Pseudomonas putida pcaI, 3-oxoadipate CoA-transferase, subunit A [Q88FX5]

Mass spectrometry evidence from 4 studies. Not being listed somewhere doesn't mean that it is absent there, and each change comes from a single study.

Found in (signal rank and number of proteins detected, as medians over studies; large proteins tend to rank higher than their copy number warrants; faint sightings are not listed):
  cultured cells	no. 1400 of 2200 (3 studies, 98 to 1400)

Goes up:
  24 h vs 8 h in deepwell plates — Pseudomonas putida KT2440 engineered strain 2595 — 3-fold (n=3)
  48 h vs 8 h in deepwell plates — Pseudomonas putida KT2440 engineered strain 2595 — 3.2-fold (n=3)
  30 mM NaF vs no NaF in PP_3125 deletion — Pseudomonas putida KT2440 cells in early exponential growth — 5.1-fold (n=3)
  0.2 mM NaF vs no NaF in crcB deletion — Pseudomonas putida KT2440 cells in early exponential growth — 7.9-fold (n=3)